== Cadps2 (Calcium-dependent secretion activator 2), Mus musculus ==

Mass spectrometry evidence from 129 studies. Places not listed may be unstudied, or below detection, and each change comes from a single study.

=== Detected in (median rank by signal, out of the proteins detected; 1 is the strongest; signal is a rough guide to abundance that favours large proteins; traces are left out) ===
- Purkinje cells; #380 of 2600 (1 study)
- thalamus; #940 of 8800 (1 study)
- cerebral cortex; #1000 of 6300 (11 studies, middle half 730 to 2100)
- midbrain; #1200 of 5100 (1 study)
- cortical GFP-negative cells; #1200 of 4700 (1 study)
- corpus callosum; #1400 of 5100 (2 studies, 600 to 2200)
- hypothalamus; #1500 of 6000 (7 studies, 200 to 2000)
- cerebellum; #1200 of 3600 (11 studies, middle half 890 to 1400)
- frontal cortex; #1500 of 5400 (2 studies, 76 to 3000)
- prefrontal cortex; #1600 of 5600 (4 studies, 590 to 1800)
- cortex; #1700 of 5400 (2 studies, 1400 to 2000)
- brain; #1600 of 5100 (39 studies, middle half 1200 to 2200)
- hippocampus; #1700 of 5100 (26 studies, middle half 1400 to 2100)
- striatum; #2100 of 5700 (7 studies, 790 to 3200)
- lung tumor; #2100 of 4400 (1 study)
- submandibular gland; #2000 of 3900 (1 study)
- pancreatic islets; #3300 of 8500 (2 studies, 1900 to 4700)
- saliva; #1900 of 2700 (1 study)
- kidney; #4000 of 11000 (1 study)
- ventral tegmental area; #2200 of 3200 (1 study)
- cultured hippocampal neurons; #2600 of 4400 (1 study)
- sublingual gland; #2500 of 3900 (1 study)
- primary neurons; #4000 of 9200 (1 study)
- colon epithelial cells; #3800 of 7700 (1 study)
- hippocampal neurons; #3900 of 7300 (2 studies, 3500 to 4200)
- pancreas; #4000 of 7400 (2 studies, 3700 to 4400)
- mini-oocytes; #3700 of 6000 (1 study)
- lung; #4800 of 9400 (2 studies, 4500 to 5100)
- forebrain; #4700 of 7600 (1 study)
- colon; #5200 of 8800 (3 studies, 3900 to 5900)

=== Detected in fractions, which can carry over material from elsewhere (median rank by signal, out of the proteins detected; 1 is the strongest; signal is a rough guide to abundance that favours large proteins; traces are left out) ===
- cerebral cortex, synaptoneurosomes; #730 of 8600 (1 study)
- striatum, synaptosomes; #790 of 7800 (1 study)
- cerebral cortex, synaptosomes; #960 of 8100 (1 study)
- hippocampus, synaptosomes; #970 of 6600 (2 studies, 320 to 1600)
- hippocampus, cytosol; #1100 of 7800 (1 study)
- brain, synaptic vesicles; #680 of 3100 (1 study)
- cerebral cortex, cytosol; #1200 of 8200 (1 study)

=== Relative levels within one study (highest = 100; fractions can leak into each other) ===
- brain 100, liver 16, kidney 14
- cerebellum 100, hippocampus 47, cerebral cortex 42
- brain 100, liver 30, kidney 21
- brain 100, lung 16, large intestine 16, stomach 13
- dorsal spinal cord 100, dorsal root ganglion 7
- cerebellum 100, frontal cortex 41, striatum 34, hippocampus 33, down to olfactory bulb 17

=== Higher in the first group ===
- 4 weeks vs 1 week of age [brain of C57BL/6J mice]: 3.5-fold (n=9)
- 4F mini-oocytes (day 21) vs in vivo fully grown oocytes [oocyte-like cells (mini-oocytes) induced in culture from mouse embryonic stem cells vs fully grown oocytes collected from ovaries of mice]: 1.6-fold (n=3)

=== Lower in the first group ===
- beta-cell Vps41 knockout vs floxed control [pancreatic islets of female mice]: 1.7-fold (n=3)
- Mfn2 knockout vs control, at 8 weeks [YFP-high sorted Purkinje neurons of mice]: 3.5-fold (n=3)

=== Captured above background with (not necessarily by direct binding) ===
- light irradiation (100 mA) vs no light [biotin-labeled proteins enriched from mouse cerebellum after in vivo photo-proximity labeling with GRID2 nanobody Nb381-DBF and labeling reagent 2]: 2.4-fold (n=2)
- Nb381-DBF (GRID2-targeted) vs MBF-COOH photosensitizer [biotin-labeled proteins enriched from mouse cerebellum after in vivo photo-proximity labeling with labeling reagent 2]: 3.8-fold (n=2)
- APEX2 labeling vs APEX2-negative control [streptavidin pull-downs from striatum of adult mice with APEX2 expressed in dopaminergic neurons]: 13-fold (n=4)

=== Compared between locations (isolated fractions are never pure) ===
- cerebellum vs hippocampus, males [Mus musculus synaptic membranes]: 4.6-fold higher (n=4)
- cerebellum vs frontal cortex [Mus musculus]: 2.4-fold higher (n=8)
- dorsal spinal cord vs dorsal root ganglia [Mus musculus]: 14-fold higher (n=6)
- kidney vs brain [Mus musculus]: 7-fold lower (n=2)
- kidney vs brain [Mus musculus]: 4.9-fold lower (n=2)
- liver vs brain [Mus musculus]: 6.2-fold lower (n=2)
- liver vs brain [Mus musculus]: 3.4-fold lower (n=2)

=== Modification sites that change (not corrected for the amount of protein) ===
- S61 phosphorylation (Q8BYR5): high KCl (56 mM, 5 min) vs low KCl (5.6 mM, 5 min) [cultured hippocampal neurons from mouse embryos (DIV21)]: 1.5-fold lower (n=4)
- S61 and/or S68 phosphorylation (Q8BYR5): P301S (PS19) tauopathy model vs wild type [brain (anterior left hemisphere) of mice]: 4.3-fold higher (n=4)